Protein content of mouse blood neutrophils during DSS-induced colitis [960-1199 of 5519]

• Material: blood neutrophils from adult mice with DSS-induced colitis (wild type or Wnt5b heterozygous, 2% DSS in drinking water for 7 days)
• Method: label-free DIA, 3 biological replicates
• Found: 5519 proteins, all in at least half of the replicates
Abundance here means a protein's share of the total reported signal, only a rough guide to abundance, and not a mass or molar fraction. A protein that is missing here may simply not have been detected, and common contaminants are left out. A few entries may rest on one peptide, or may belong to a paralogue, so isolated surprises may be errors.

• Rps6ka3 — 0.013%
• Marcks — 0.013%
• Dlst — 0.013%
• Mvp — 0.013%
• Atp1a1 — 0.013%
• Atp5pb — 0.013%
• Vps29 — 0.013%
• Psmd11 — 0.013%
• Sec22b — 0.013%
• Lsm3 — 0.013%
• Ssr1 — 0.013%
• Sh3gl1 — 0.012%
• Atp5pd — 0.012%
• Ptpn1 — 0.012%
• Safb — 0.012%
• Man2b1 — 0.012%
• Ube2d2 — 0.012%
• St13 — 0.012%
• Acyp1 — 0.012%
• Acsl1 — 0.012%
• Usp14 — 0.012%
• Git1 — 0.012%
• Acaa2 — 0.012%
• Manf — 0.012%
• Prpf8 — 0.012%
• Eif5 — 0.012%
• Arfgap1 — 0.012%
• Mtatp8 — 0.012%
• Rab10 — 0.012%
• Eif3e — 0.012%
• Mcu — 0.012%
• Gmppb — 0.012%
• Nudc — 0.012%
• Pgm2 — 0.012%
• Map4 — 0.012%
• Adss2 — 0.012%
• Stk26 — 0.012%
• Ube2i — 0.012%
• Myo18a — 0.012%
• Ncstn — 0.012%
• Lrrfip2 — 0.012%
• Acadl — 0.012%
• Abi1 — 0.012%
• Api5 — 0.012%
• Nap1l1 — 0.012%
• Nudt4 — 0.012%
• Kcnab2 — 0.012%
• Srrm2 — 0.012%
• Ddx17 — 0.012%
• Nans — 0.012%
• Tmed10 — 0.012%
• Pik3r1 — 0.012%
• Stk24 — 0.012%
• Arl8a — 0.012%
• Actr1b — 0.012%
• Strn — 0.012%
• Ldhb — 0.012%
• Psmd2 — 0.012%
• Apex1 — 0.012%
• Tmx3 — 0.012%
• Arap1 — 0.012%
• Glrx3 — 0.012%
• Fkbp2 — 0.012%
• Ampd3 — 0.012%
• Ap1b1 — 0.012%
• H2-K1 — 0.012%
• Ppa1 — 0.012%
• Ccdc25 — 0.012%
• Mob1b/Mob1a — 0.012%
• Smc5 — 0.012%
• Sec23b — 0.012%
• Sema4a — 0.012%
• Ly75 — 0.012%
• Sumo1 — 0.012%
• Nasp — 0.012%
• Tpm4 — 0.011%
• Tufm — 0.011%
• Napg — 0.011%
• Rap1b — 0.011%
• Etf1 — 0.011%
• Sf3b6 — 0.011%
• Hsd17b4 — 0.011%
• Matr3 — 0.011%
• Eif4e — 0.011%
• Elob — 0.011%
• Rpl24 — 0.011%
• Prmt1 — 0.011%
• Cacybp — 0.011%
• Sh3bp1 — 0.011%
• Kif5b — 0.011%
• Lcp2 — 0.011%
• Dnpep — 0.011%
• Ap1g1 — 0.011%
• Stxbp5 — 0.011%
• Mgst1 — 0.011%
• Sae1 — 0.011%
• Celf2 — 0.011%
• Snx1 — 0.011%
• Eif3d — 0.011%
• Nckap1l — 0.011%
• Alyref — 0.011%
• Psmc4 — 0.011%
• Adgre5 — 0.011%
• Psmd14 — 0.011%
• Ogdh — 0.011%
• Mapkapk3 — 0.011%
• Stt3b — 0.011%
• Nsf — 0.011%
• Psmc3 — 0.011%
• Pcyt1a — 0.011%
• Bclaf1 — 0.011%
• Clec12a — 0.011%
• Gk — 0.011%
• Dld — 0.011%
• Pafah1b2 — 0.011%
• Chd4 — 0.011%
• Sirpa — 0.011%
• Kars1 — 0.011%
• Rpl13a — 0.011%
• Bola2 — 0.011%
• Shmt2 — 0.011%
• Adsl — 0.011%
• Pfas — 0.011%
• Wnk1 — 0.011%
• Tma7 — 0.011%
• Mcm2 — 0.011%
• Lrch4 — 0.011%
• Rap1gap2 — 0.011%
• Xpnpep1 — 0.011%
• Qars1 — 0.011%
• Psat1 — 0.011%
• Sfi1 — 0.011%
• Tpr — 0.011%
• Csf2ra — 0.011%
• Prkaca — 0.011%
• Cand1 — 0.011%
• Card9 — 0.011%
• Numb — 0.011%
• Emb — 0.011%
• Ddb1 — 0.011%
• Apaf1 — 0.011%
• Shmt1 — 0.011%
• Rer1 — 0.011%
• Aars1 — 0.011%
• Atp5mg — 0.011%
• Mre11 — 0.011%
• Pmpcb — 0.011%
• Fkbp4 — 0.011%
• P10404 – MLV-related proviral Env polyprotein — 0.011%
• Mogs — 0.011%
• Pstpip2 — 0.01%
• Arid3a — 0.01%
• Ankrd44 — 0.01%
• Dpp3 — 0.01%
• Sdha — 0.01%
• Ttr — 0.01%
• Naa15 — 0.01%
• Nmt1 — 0.01%
• Selenbp1 — 0.01%
• Sars1 — 0.01%
• Qki — 0.01%
• Sucla2 — 0.01%
• Aip — 0.01%
• Dhfr — 0.01%
• Serpinb6 — 0.01%
• Pde12 — 0.01%
• Pcnp — 0.01%
• Eif3i — 0.01%
• Rnps1 — 0.01%
• Adam10 — 0.01%
• Gpcpd1 — 0.01%
• Rp2 — 0.01%
• Glyr1 — 0.01%
• Numa1 — 0.01%
• Atp5f1e — 0.01%
• Pttg1ip — 0.01%
• Hnrnph2 — 0.01%
• Dync1li1 — 0.01%
• Sipa1l1 — 0.01%
• Blmh — 0.01%
• Mcm6 — 0.01%
• Gfus — 0.01%
• Impdh2 — 0.01%
• Diaph1 — 0.01%
• Ipo5 — 0.01%
• Rpl34 — 0.01%
• Arhgap25 — 0.01%
• Snrpe — 0.01%
• Tbca — 0.01%
• Uqcrq — 0.01%
• Farsb — 0.01%
• Septin5 — 0.01%
• Supt16h — 0.01%
• Kiaa0513 — 0.01%
• Cyc1 — 0.01%
• Snrpa — 0.01%
• Tnpo1 — 0.0099%
• Arhgap30 — 0.0099%
• Rrbp1 — 0.0099%
• Ppp1r7 — 0.0099%
• Nudt21 — 0.0099%
• Ripor2 — 0.0099%
• Evi2b — 0.0099%
• Ppp6c — 0.0099%
• Gmip — 0.0099%
• Q8C708 – Transmembrane protein C16orf54 homolog — 0.0099%
• Tf — 0.0099%
• Ufm1 — 0.0099%
• Glod4 — 0.0098%
• Rpl9 — 0.0098%
• Chmp5 — 0.0098%
• Stat3 — 0.0098%
• Adh5 — 0.0098%
• Galns — 0.0098%
• Clint1 — 0.0097%
• Nup93 — 0.0097%
• Cbfb — 0.0097%
• Sec61b — 0.0097%
• Suclg1 — 0.0097%
• Ist1 — 0.0097%
• Rpn2 — 0.0097%
• Tomm34 — 0.0097%
• Ap2s1 — 0.0097%
• Pcyox1 — 0.0097%
• Atp1b3 — 0.0097%
• Gar1 — 0.0097%
• Snrpd1 — 0.0096%
• Pdia4 — 0.0096%
• Gpd1l — 0.0096%
• Cdipt — 0.0096%
• Actbl2 — 0.0096%
• Eif3k — 0.0096%
• Gdi1 — 0.0096%
• App — 0.0096%
• Pmm2 — 0.0095%
• Rbm14 — 0.0095%
• Ddx46 — 0.0095%
• Eif1 — 0.0095%
• Dhrs9 — 0.0095%
• Adgrg3 — 0.0095%